## ITPK5 – Inositol-tetrakisphosphate 1-kinase 5, Oryza sativa [Q7XBW0]

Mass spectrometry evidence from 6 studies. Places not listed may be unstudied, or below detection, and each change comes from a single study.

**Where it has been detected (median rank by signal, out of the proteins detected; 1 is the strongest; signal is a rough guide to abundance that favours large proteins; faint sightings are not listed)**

seed	#1800 of 6000 (1 study)
leaf	#2800 of 6800 (4 studies, 1800 to 3300)
seedling	#2800 of 4200 (1 study)
shoot (Oryza sativa with Rhizoctonia solani)	#2900 of 4300 (1 study)

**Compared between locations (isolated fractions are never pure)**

seed vs leaf [Oryza sativa]: 2.2-fold higher (n=3)